CAR 2:0 (entries 1 to 254 of 509)

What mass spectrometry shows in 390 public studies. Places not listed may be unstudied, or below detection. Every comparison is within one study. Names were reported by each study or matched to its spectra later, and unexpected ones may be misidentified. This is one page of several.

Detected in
blood plasma (Homo sapiens) — 45 studies
blood serum (Homo sapiens) — 24 studies
liver (Mus musculus) — 24 studies
blood serum (Mus musculus) — 19 studies
blood plasma (Mus musculus) — 18 studies
kidney (Mus musculus) — 11 studies
feces (Homo sapiens) — 10 studies
heart (Mus musculus) — 10 studies
urine (Homo sapiens) — 8 studies
lung (Mus musculus) — 8 studies
cecal contents (Mus musculus) — 8 studies
brain (Mus musculus) — 7 studies
K562 cells (Homo sapiens) — 6 studies
feces (Mus musculus) — 6 studies
blood plasma (Rattus norvegicus) — 6 studies
red blood cells (Homo sapiens) — 5 studies
liver (Rattus norvegicus) — 5 studies
blood (Homo sapiens) — 4 studies
left ventricle (Homo sapiens) — 4 studies
skeletal muscle (Mus musculus) — 4 studies
cerebrospinal fluid (Mus musculus) — 4 studies
blood serum (Rattus norvegicus) — 4 studies
A549 cells (Homo sapiens) — 3 studies
cerebrospinal fluid (Homo sapiens) — 3 studies
esophagus (Mus musculus) — 3 studies
bone marrow (Mus musculus) — 3 studies
bone marrow-derived macrophages (Mus musculus) — 3 studies
seawater (microbial community) — 3 studies
feces (microbial community with Homo sapiens) — 3 studies
skeletal muscle (Bos taurus) — 2 studies
larva (Danio rerio) — 2 studies
breast cancer cell lines (Homo sapiens) — 2 studies
kidney cancer cell lines (Homo sapiens) — 2 studies
liver cancer cell lines (Homo sapiens) — 2 studies
prostate cancer cell lines (Homo sapiens) — 2 studies
saliva (Homo sapiens) — 2 studies
breast milk (Homo sapiens) — 2 studies
MDA-MB-231 cells (Homo sapiens) — 2 studies
skeletal muscle (Homo sapiens) — 2 studies
multiple myeloma cells (Homo sapiens) — 2 studies
liver (Homo sapiens) — 2 studies
platelets (Homo sapiens) — 2 studies
MCF7 cells (Homo sapiens) — 2 studies
A375 cells (Homo sapiens) — 2 studies
right ventricle (Homo sapiens) — 2 studies
retina (Mus musculus) — 2 studies
colon (Mus musculus) — 2 studies
brown adipose tissue (Mus musculus) — 2 studies
CD8 T cells (Mus musculus) — 2 studies
soleus muscle (Mus musculus) — 2 studies
CD4+ T cells (Mus musculus) — 2 studies
red blood cells (Mus musculus) — 2 studies
spleen (Mus musculus) — 2 studies
cecum (Mus musculus) — 2 studies
colon contents (Mus musculus) — 2 studies
right ventricle (Ovis aries) — 2 studies
infected red blood cells (Plasmodium falciparum with Homo sapiens) — 2 studies
hippocampus (Rattus norvegicus) — 2 studies
right ventricle (Rattus norvegicus) — 2 studies
lung (Rattus norvegicus) — 2 studies
plant tissue (Aconitum carmichaelii) — 1 study
whole body (Apis mellifera) — 1 study
cultured cells (Aspergillus section Flavi) — 1 study
blood serum (Bos taurus) — 1 study
embryo (Caenorhabditis elegans) — 1 study
L1 larva (Caenorhabditis elegans) — 1 study
several tissues (Callistemon rigidus) — 1 study
blood serum (Canis lupus familiaris) — 1 study
duodenum (Canis lupus familiaris) — 1 study
ileum (Canis lupus familiaris) — 1 study
colon (Canis lupus familiaris) — 1 study
rectum (Canis lupus familiaris) — 1 study
MDCK cells (Canis lupus familiaris) — 1 study
blood plasma (Canis lupus familiaris) — 1 study
hemolymph (Cherax tenuimanus) — 1 study
embryo (Danio rerio) — 1 study
brain (Danio rerio) — 1 study
eye (Danio rerio) — 1 study
fin (Danio rerio) — 1 study
heart (Danio rerio) — 1 study
intestine (Danio rerio) — 1 study
liver (Danio rerio) — 1 study
muscle (Danio rerio) — 1 study
blood serum (Danio rerio) — 1 study
whole body (Drosophila melanogaster) — 1 study
larva (Drosophila melanogaster) — 1 study
head (Drosophila melanogaster) — 1 study
whole body (Drosophila pseudoobscura) — 1 study
whole body (Drosophila sechellia) — 1 study
whole body (Drosophila simulans) — 1 study
blood plasma (Equus caballus) — 1 study
fruit (Eriobotrya japonica) — 1 study
fish muscle (Gadus morhua) — 1 study
autonomic ganglia cancer cell lines (Homo sapiens) — 1 study
biliary tract cancer cell lines (Homo sapiens) — 1 study
bone cancer cell lines (Homo sapiens) — 1 study
central nervous system cancer cell lines (Homo sapiens) — 1 study
endometrium cancer cell lines (Homo sapiens) — 1 study
haematopoietic and lymphoid cancer cell lines (Homo sapiens) — 1 study
large intestine cancer cell lines (Homo sapiens) — 1 study
lung cancer cell lines (Homo sapiens) — 1 study
esophagus cancer cell lines (Homo sapiens) — 1 study
ovary cancer cell lines (Homo sapiens) — 1 study
pancreas cancer cell lines (Homo sapiens) — 1 study
pleura cancer cell lines (Homo sapiens) — 1 study
salivary gland cancer cell lines (Homo sapiens) — 1 study
skin cancer cell lines (Homo sapiens) — 1 study
soft tissue cancer cell lines (Homo sapiens) — 1 study
stomach cancer cell lines (Homo sapiens) — 1 study
thyroid cancer cells (Homo sapiens) — 1 study
upper aerodigestive tract cancer cell lines (Homo sapiens) — 1 study
urinary tract cancer cells (Homo sapiens) — 1 study
RKO cells (Homo sapiens) — 1 study
A549 cells (Homo sapiens with Rickettsia parkeri) — 1 study
PLC cells (Homo sapiens) — 1 study
tibia (Homo sapiens) — 1 study
SNU-668 cells (Homo sapiens) — 1 study
milk (Homo sapiens) — 1 study
SKOV3IP1 cells (Homo sapiens) — 1 study
scalp (Homo sapiens) — 1 study
glioma neurospheres (Homo sapiens) — 1 study
keratinocytes (Homo sapiens) — 1 study
GSC 8-11 cells (Homo sapiens) — 1 study
prostate (Homo sapiens) — 1 study
muscle (Homo sapiens) — 1 study
AML cell lines (Homo sapiens) — 1 study
B-cell ALL cell lines (Homo sapiens) — 1 study
B-cell lymphoma cell lines (Homo sapiens) — 1 study
CML cell lines (Homo sapiens) — 1 study
Ewing sarcoma cell lines (Homo sapiens) — 1 study
T-cell ALL cell lines (Homo sapiens) — 1 study
T-cell lymphoma cell lines (Homo sapiens) — 1 study
bile duct cancer cell lines (Homo sapiens) — 1 study
chondrosarcoma cell lines (Homo sapiens) — 1 study
colorectal cancer cell lines (Homo sapiens) — 1 study
endometrial cancer cell lines (Homo sapiens) — 1 study
esophageal cancer cell lines (Homo sapiens) — 1 study
giant cell tumor cells (Homo sapiens) — 1 study
glioma cells (Homo sapiens) — 1 study
other leukemia cell lines (Homo sapiens) — 1 study
NSCLC cell lines (Homo sapiens) — 1 study
small cell lung cancer cells (Homo sapiens) — 1 study
Burkitt lymphoma cell lines (Homo sapiens) — 1 study
diffuse large B-cell lymphoma cell lines (Homo sapiens) — 1 study
Hodgkin lymphoma cell lines (Homo sapiens) — 1 study
medulloblastoma cell lines (Homo sapiens) — 1 study
melanoma cell lines (Homo sapiens) — 1 study
mesothelioma cell lines (Homo sapiens) — 1 study
neuroblastoma cell lines (Homo sapiens) — 1 study
osteosarcoma cell lines (Homo sapiens) — 1 study
ovarian cancer cell lines (Homo sapiens) — 1 study
pancreatic cancer cell lines (Homo sapiens) — 1 study
skin fibroblasts (Homo sapiens) — 1 study
cord blood plasma (Homo sapiens) — 1 study
blood serum (Homo sapiens with Plasmodium falciparum) — 1 study
fibroblasts (Homo sapiens) — 1 study
OVCAR-8 cells (Homo sapiens) — 1 study
NCI/ADR-RES cells (Homo sapiens) — 1 study
subcutaneous adipose tissue (Homo sapiens) — 1 study
visceral adipose tissue (Homo sapiens) — 1 study
jejunum lumen (Homo sapiens) — 1 study
melanoma xenograft tumor (Homo sapiens with Mus musculus) — 1 study
blood platelets (Homo sapiens) — 1 study
induced pluripotent stem cells (Homo sapiens) — 1 study
pluripotent stem cells (Homo sapiens) — 1 study
definitive endoderm (Homo sapiens) — 1 study
anterior foregut endoderm (Homo sapiens) — 1 study
lung progenitor cells (Homo sapiens) — 1 study
xenograft tumor (Homo sapiens with Mus musculus) — 1 study
induced neurons (Homo sapiens) — 1 study
HK-2 cells (Homo sapiens) — 1 study
786-O cells (Homo sapiens) — 1 study
786-M1A cells (Homo sapiens) — 1 study
786-M2A cells (Homo sapiens) — 1 study
HOG cells (Homo sapiens) — 1 study
U2OS cells (Homo sapiens) — 1 study
brain organoids (Homo sapiens) — 1 study
neutrophils (Homo sapiens) — 1 study
thyroid (Homo sapiens) — 1 study
fallopian tube epithelial cells (Homo sapiens) — 1 study
ovarian cancer cells (Homo sapiens) — 1 study
UOK262 cells (Homo sapiens) — 1 study
amniotic fluid (Homo sapiens) — 1 study
ICC21 cells (Homo sapiens) — 1 study
prostate tumor xenograft (Homo sapiens with Mus musculus) — 1 study
CD8 CAR-T cells (Homo sapiens) — 1 study
glioblastoma cells (Homo sapiens) — 1 study
JHOC-5 cells (Homo sapiens) — 1 study
skin-derived cells (Homo sapiens) — 1 study
BT-474 cells (Homo sapiens) — 1 study
CAL-120 cells (Homo sapiens) — 1 study
HCC1806 cells (Homo sapiens) — 1 study
Hs 578T cells (Homo sapiens) — 1 study
MDA-MB-468 cells (Homo sapiens) — 1 study
SUM159PT cells (Homo sapiens) — 1 study
MDA-MB-453 cells (Homo sapiens) — 1 study
lymphoblastoid cells (Homo sapiens) — 1 study
HEK293 cells (Homo sapiens) — 1 study
lung tumor (Homo sapiens) — 1 study
MIA PaCa-2 cells (Homo sapiens) — 1 study
iPSC-derived microglia (Homo sapiens) — 1 study
CAR-T cells (Homo sapiens) — 1 study
SEM cells (Homo sapiens) — 1 study
vitreous humor (Homo sapiens) — 1 study
A375-VR cells (Homo sapiens) — 1 study
red blood cells (Homo sapiens with Babesia divergens) — 1 study
HEK293T cells (Homo sapiens) — 1 study
A-498 cells (Homo sapiens) — 1 study
UMRC-2 cells (Homo sapiens) — 1 study
UMRC-6 cells (Homo sapiens) — 1 study
clear cell renal cell carcinoma (Homo sapiens) — 1 study
kidney (Homo sapiens) — 1 study
right atrium (Homo sapiens) — 1 study
cerebellum (Homo sapiens) — 1 study
lymphoblastoid cell lines (Homo sapiens) — 1 study
neural progenitor cells (Homo sapiens) — 1 study
iPSC-derived neural progenitor cells (Homo sapiens) — 1 study
iPSC-derived forebrain neurons (Homo sapiens) — 1 study
iPSC-derived forebrain excitatory neurons (Homo sapiens) — 1 study
143B cells (Homo sapiens) — 1 study
143B cells (Homo sapiens with Saccharomyces cerevisiae) — 1 study
NALM-6 cells (Homo sapiens) — 1 study
REH cells (Homo sapiens) — 1 study
MDS-L cells (Homo sapiens) — 1 study
glioma stem cells (Homo sapiens) — 1 study
whole insects (Insecta) — 1 study
liver (Macaca fascicularis) — 1 study
hepatic portal vein serum (Macaca fascicularis) — 1 study
cecal contents (Mesocricetus auratus) — 1 study
gut (Mus musculus) — 1 study
pancreatic islets (Mus musculus) — 1 study
small intestine (Mus musculus) — 1 study
aorta (Mus musculus) — 1 study
pulmonary artery (Mus musculus) — 1 study
duodenum content (Mus musculus) — 1 study
trachea (Mus musculus) — 1 study
placenta (Mus musculus) — 1 study
gallbladder (Mus musculus) — 1 study
stomach (Mus musculus) — 1 study
adrenal gland (Mus musculus) — 1 study
urinary bladder (Mus musculus) — 1 study
ovary (Mus musculus) — 1 study
cervix (Mus musculus) — 1 study
uterus (Mus musculus) — 1 study
vagina (Mus musculus) — 1 study
large intestine (Mus musculus) — 1 study
embryonic fibroblasts (Mus musculus) — 1 study
embryonic stem cells (Mus musculus) — 1 study
induced pluripotent stem cells (Mus musculus) — 1 study
intestine (Mus musculus) — 1 study
hindbrain (Mus musculus) — 1 study
feces (Mus musculus with Bacteroides acidifaciens) — 1 study
feces (Mus musculus with Clostridia) — 1 study
feces (Mus musculus with Escherichia coli) — 1 study